# AFG1-like ATPase, putative (PF3D7_0521800), Plasmodium falciparum

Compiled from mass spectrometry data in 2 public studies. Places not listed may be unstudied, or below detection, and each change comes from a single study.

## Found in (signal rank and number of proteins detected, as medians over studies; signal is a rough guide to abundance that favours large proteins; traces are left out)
* stage V gametocytes [no. 1100 of 2300 (1 study)]
* cultured cells [no. 2000 of 4100 (1 study)]
* gametocytes [no. 3000 of 4300 (1 study)]